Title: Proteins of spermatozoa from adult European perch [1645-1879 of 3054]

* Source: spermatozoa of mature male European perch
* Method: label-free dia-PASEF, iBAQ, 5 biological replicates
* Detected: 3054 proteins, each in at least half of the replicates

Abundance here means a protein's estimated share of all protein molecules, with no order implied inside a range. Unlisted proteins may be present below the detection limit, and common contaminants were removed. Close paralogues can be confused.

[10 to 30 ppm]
Oxysterol-binding protein (A0A484BY68); Uncharacterized protein (A0A484C0B8); Ion transport domain-containing protein (A0A484C199); Na(+)/H(+) exchange regulatory cofactor NHE-RF1 (A0A484C365); Eukaryotic translation initiation factor 2-alpha kinase 1 (A0A484C3E6); HAP1 N-terminal domain-containing protein (A0A484C3Q2); Pinin (A0A484C3R4); DUF255 domain-containing protein (A0A484C3W9); Protein unc-79 homolog (A0A484C4E3); VWFA domain-containing protein (A0A484C4Y1); Uncharacterized protein (A0A484C5S7); Dystrobrevin (A0A484C9R3); ATP-binding cassette sub-family E member 1 (A0A484CBK8); Actin-binding LIM protein 2 (A0A484CDY8); Cyclin-dependent kinase 12 (A0A484CHY3); RNA helicase (A0A484CII2); AXH domain-containing protein (A0A484CK80); Peptidase M12B domain-containing protein (A0A484CKE4); WW domain-binding protein 11 (A0A484CKY3).
Apoptosis-inducing factor 1, mitochondrial (A0A484CM33); IF rod domain-containing protein (A0A484CN94); Contactin associated protein like 3 (A0A484CNU7); BAH domain-containing protein (A0A484CPA2); C2 NT-type domain-containing protein (A0A484CPN8); RabBD domain-containing protein (A0A484CPP9); IF rod domain-containing protein (A0A484CQT0); Phosphodiesterase (A0A484CR83); BTB domain-containing protein (A0A484CRK1); THAP-type domain-containing protein (A0A484CSH4); Phosphodiesterase (A0A484CWI5); Matrin-type domain-containing protein (A0A484CWP6); Gamma-aminobutyric acid receptor subunit beta-2 (A0A484CXG0); PDZ domain-containing protein (A0A484D231); Tyrosine-protein kinase receptor (A0A484D331); Golgi apparatus protein 1 (A0A484D428); 60S ribosomal protein L10a (A0A484D668); Cytohesin Ubiquitin Protein Inducing domain-containing protein (A0A484D926); Synapsin-1 (A0A484DAT1).
SAM domain-containing protein (A0A484DB99); Sema domain-containing protein (A0A484DBP0); SOGA 1/2-like coiled-coil domain-containing protein (A0A484DBX7); C2 domain-containing protein (A0A484DDB1); Phosphodiesterase (A0A484DDU1); Contactin 2 (A0A484DE38); Uncharacterized protein (A0A484DEA2); Voltage-dependent L-type calcium channel subunit alpha (A0A484DEY9); SCA7 domain-containing protein (A0A484DFV6); Ig-like domain-containing protein (A0A484DHF2); Homeobox domain-containing protein (A0A484DK01); RRM domain-containing protein (A0A484DKS2); Arf-GAP with coiled-coil, ANK repeat and PH domain-containing protein (A0A484DLV2); Spondin-1 (A0A484DNW0); PiggyBac transposable element-derived protein domain-containing protein (A0A484DPH1); Protein kinase domain-containing protein (A0A484DPY2); AP-1 complex subunit gamma (A0A484DQV5); OCEL domain-containing protein (A0A484DS40); Complex I intermediate-associated protein 30, mitochondrial (A0A6A5DQM2).
FH2 domain-containing protein (A0A6A5DU48); Cyclin-dependent kinase 5 activator (A0A6A5DX35); Coiled-coil domain-containing protein 149 (A0A6A5DYZ8); Metavinculin (A0A6A5E0N7); Glycerol-3-phosphate acyltransferase 1, mitochondrial (A0A6A5E0Q7); Synapsin-1 (A0A6A5E0T2); GATA-type domain-containing protein (A0A6A5E0Z2); XK-related protein (A0A6A5E1C7); Peptidase metallopeptidase domain-containing protein (A0A6A5E1K0); EF-hand domain-containing protein (A0A6A5E220); H(+)-transporting two-sector ATPase (A0A6A5E4D0); Sema domain-containing protein (A0A6A5E500); RAR-related orphan receptor C b (A0A6A5E547); Tenascin-R (A0A6A5E5A9); LIM zinc-binding domain-containing protein (A0A6A5E852); Intersectin-1 (A0A6A5E8G8); Mitogen-activated protein kinase kinase kinase kinase (A0A6A5E9J9); BAG family molecular chaperone regulator 3 (A0A6A5EAC8); SAM domain-containing protein (A0A6A5EAI7).
polynucleotide adenylyltransferase (A0A6A5ECH7); Actinin alpha 3b (A0A6A5EDV7); Ras-related protein Rab-8A (A0A6A5EEP6); Prenylcysteine oxidase 1 (A0A6A5EF32); 3-hydroxy-3-methylglutaryl coenzyme A reductase (A0A6A5EG20); Ceramide transfer protein (A0A6A5EIB1); Beta-galactosidase (A0A6A5EJ20); Zinc-hook domain-containing protein (A0A6A5EJ72); Microtubule-associated protein (A0A6A5EM51); One cut domain family member (A0A6A5EMV2); Uncharacterized protein (A0A6A5EP56); Transcriptional adapter 3 (A0A6A5EPQ2); PX domain-containing protein (A0A6A5EQM4); FYVE-type domain-containing protein (A0A6A5ERE1); Catenin delta-1 (A0A6A5ERQ6); Tyrosine--tRNA ligase (A0A6A5ESK7); T-box domain-containing protein (A0A6A5ESP5); SEC14-like protein 1 (A0A6A5EUL2); adenylate cyclase (A0A6A5EV42).
IF rod domain-containing protein (A0A6A5EVU5); Protein brambleberry (A0A6A5EWY9); RING-type E3 ubiquitin transferase (A0A6A5EXD5); Alpha-mannosidase (A0A6A5EY09); Acetyl-coenzyme A synthetase (A0A6A5EZR9); DEP domain-containing protein (A0A6A5F046); Uncharacterized protein (A0A6A5F066); Ig-like domain-containing protein (A0A6A5F142); GTPase activating protein (SH3 domain) binding protein 1 (A0A6A5F147); CUB domain-containing protein (A0A6A5F190); C2H2-type domain-containing protein (A0A6A5F1S0); Cadherin domain-containing protein (A0A6A5F2D4); Sema domain-containing protein (A0A6A5F2V8); E3 ubiquitin-protein ligase Midline-1 (A0A6A5F307); Rap guanine nucleotide exchange factor 5 (A0A6A5F3H3); Protein kinase domain-containing protein (A0A6A5F3I5); K Homology domain-containing protein (A0A6A5F4W8); Peptidase S1 domain-containing protein (A0A6A5F5S0); RING-type E3 ubiquitin transferase (A0A6A5F5Y9).
Prickle-like protein 1 (A0A6A5F726); GYF domain-containing protein (A0A6A5F7U3); Membrane-organizing extension spike protein (A0A6A5F8V5); alpha-1,2-Mannosidase (A0A6A5F9X2); AMP deaminase (A0A6A5FA19); FERM domain-containing protein (A0A6A5FB05); SID1 transmembrane family member 2 (A0A6A5FEF8); Contactin 3b (A0A6A5FEV8); C2H2-type domain-containing protein (A0A6A5FFY3); Phosphate transporter (A0A6A5FH92); SCA7 domain-containing protein (A0A6A5FHQ8); Sarcolemma associated protein b (A0A6A5FJ01); Uncharacterized protein (A0A6A5FJF6); Protein turtle homolog B-like (A0A6A5FKU4); Collagen type II alpha 1 chain (A0A6A5FLN3); IF rod domain-containing protein (A0A6A5FLX4); DH domain-containing protein (A0A6A5FMC1); Transketolase (A0A6A5FMT5); Calponin-homology (CH) domain-containing protein (A0A6A5FNF7).
PNK FHA domain-containing protein (A0A6A5FNG7); EF-hand domain-containing protein (A0A6A5FQX4); Protein FAM222B (A0A6A5FR41); DM14 domain-containing protein (A0A6A5FRH5); Microtubule-associated tumor suppressor 1 homolog (A0A6A5FT08); DEP domain-containing protein 7 (EPR50_G00005500); [histone H3]-lysine(4) N-methyltransferase (EPR50_G00026120); Ig-like domain-containing protein (EPR50_G00029260); FAM83 N-terminal domain-containing protein (EPR50_G00037840); Uncharacterized protein (EPR50_G00054740); DH domain-containing protein (EPR50_G00062250); Uncharacterized protein (EPR50_G00070000); Ras-associating domain-containing protein (EPR50_G00085770); DUF4592 domain-containing protein (EPR50_G00094700); MCF.2 cell line derived transforming sequence-like 2 (EPR50_G00095920); Uncharacterized protein (EPR50_G00105570); FH2 domain-containing protein (EPR50_G00109370); SPIN-DOC-like zinc-finger domain-containing protein (EPR50_G00110450); Coiled-coil domain-containing protein 80 (EPR50_G00114270).
BHLH domain-containing protein (EPR50_G00135120); Phosphatidylinositol 4-kinase beta (EPR50_G00144050); Myosin tail domain-containing protein (EPR50_G00158960); IF rod domain-containing protein (EPR50_G00164650); IF rod domain-containing protein (EPR50_G00164670); IF rod domain-containing protein (EPR50_G00164730); Cadherin domain-containing protein (EPR50_G00226870); Uncharacterized protein (EPR50_G00243810); Reverse transcriptase zinc-binding domain-containing protein (EPR50_G00244570); Calpain-3 (PFLUV_G00002450); Collagen alpha-1(XVII) chain-like (PFLUV_G00011680); Transmembrane protein family 132 middle domain-containing protein (PFLUV_G00013670); Uncharacterized protein (PFLUV_G00051710); Uncharacterized protein (PFLUV_G00056260); Protein brambleberry (PFLUV_G00063810); UDENN domain-containing protein (PFLUV_G00084440); Diacylglycerol kinase (PFLUV_G00093200); Spermatogenesis-associated protein 6 N-terminal domain-containing protein (PFLUV_G00110790); Uncharacterized protein (PFLUV_G00124120).
Leucine-rich repeat and coiled-coil domain-containing protein 1 (PFLUV_G00134170); Protein THEM6 (PFLUV_G00134640); Integrin alpha-2 domain-containing protein (PFLUV_G00137800); ST3 beta-galactoside alpha-2,3-sialyltransferase 3b (PFLUV_G00139320); Anion exchange protein (PFLUV_G00157480); La-related protein 7 (PFLUV_G00164920); Collagen IV NC1 domain-containing protein (PFLUV_G00168710); RNA helicase (PFLUV_G00172970); CXXC-type domain-containing protein (PFLUV_G00184770); Uncharacterized protein (PFLUV_G00185190); Pyrin domain-containing protein (PFLUV_G00186670); CCDC66 domain-containing protein (PFLUV_G00192480); PH domain-containing protein (PFLUV_G00193950); Ig-like domain-containing protein (PFLUV_G00196400); HECT-type E3 ubiquitin transferase (PFLUV_G00202840); Centrosomal protein of 128 kDa (PFLUV_G00210690); Intersectin-2 (PFLUV_G00212320); Bucky ball (PFLUV_G00213510); Uncharacterized protein (PFLUV_G00214710).
DEP domain-containing protein (PFLUV_G00220410); ZSWIM4-8 C-terminal domain-containing protein (PFLUV_G00227710); VWFA domain-containing protein (PFLUV_G00244020); C2H2-type domain-containing protein (PFLUV_G00259330); Synaptonemal complex protein 2 Spt16M-like domain-containing protein (PFLUV_G00259980); Cadherin-like beta sandwich domain-containing protein (PFLUV_G00260210); F-actin monooxygenase (PFLUV_G00260290); PCNA-interacting partner (PFLUV_G00262830); PNPLA domain-containing protein (PFLUV_G00265240); Regulator of telomere elongation helicase 1 (RTEL1).

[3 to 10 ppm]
Uncharacterized protein (A0A484C9K7); PWWP domain-containing protein (A0A484CU24); Actin-binding LIM protein 3 (A0A484CYF3); DEP domain-containing protein (A0A484D0U1); HAT C-terminal dimerisation domain-containing protein (A0A484D5L1); Wiskott-Aldrich syndrome protein family member (A0A484DJZ7); aromatase (A0A484DN25); ABC transporter domain-containing protein (A0A6A5DP48); Reticulon (A0A6A5DR86); Carboxylesterase type B domain-containing protein (A0A6A5DVF3); Myosin tail domain-containing protein (A0A6A5DW06); C2H2-type domain-containing protein (A0A6A5DYF7); Tyrosine-protein kinase (A0A6A5DYI0); Fibronectin type-III domain-containing protein (A0A6A5E2N0); Mitogen-activated protein kinase kinase kinase kinase (A0A6A5ECM2); Uncharacterized protein (A0A6A5EF92); CKK domain-containing protein (A0A6A5EJJ5); BTB domain-containing protein (A0A6A5F275); C2H2-type domain-containing protein (A0A6A5F6X0); Sema domain-containing protein (A0A6A5FGJ2); Transcription factor E2F8 (A0A6A5FKV4); PGC-1 and ERR-induced regulator in muscle protein 1 (A0A6A5FM06); HECT domain-containing protein (A0A6A5FNR3); adenylate cyclase (A0A6A5FP58).
Telomeric repeat-binding factor 2-interacting protein 1 (A0A6A5FPH2); Tankyrase 1-binding protein C-terminal domain-containing protein (EPR50_G00047800); Calponin-homology (CH) domain-containing protein (EPR50_G00081000); Cadherin domain-containing protein (EPR50_G00104650); RNase NYN domain-containing protein (EPR50_G00195410); Uncharacterized protein (EPR50_G00209590); FH2 domain-containing protein (EPR50_G00218840); TBC1 domain family member 24 (PFLUV_G00007660); Calpain catalytic domain-containing protein (PFLUV_G00017100); THAP-type domain-containing protein (PFLUV_G00136320); Protein crumbs homolog 2-like (PFLUV_G00197260).